**Danio rerio glmp Glycosylated lysosomal membrane protein**

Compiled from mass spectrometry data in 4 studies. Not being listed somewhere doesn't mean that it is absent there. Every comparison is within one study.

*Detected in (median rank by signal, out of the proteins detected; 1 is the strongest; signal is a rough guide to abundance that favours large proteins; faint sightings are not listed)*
- larval trunk; #3000 of 6800 (1 study)
- embryo; #3200 of 5700 (2 studies, 1900 to 4600)

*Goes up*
- zebrafish PAC2 embryonic cell line cultured cells | day 14 (stationary phase) vs day 8 (exponential phase) | 2.1× (n=4)
- zebrafish PAC2 embryonic cell line cultured cells | day 28 (late stationary phase) vs day 4 (early exponential phase) | 2× (n=3)
- zebrafish PAC2 embryonic cell line cultured cells | day 18 (early stationary phase) vs day 7 (mid-exponential phase) | 2× (n=3)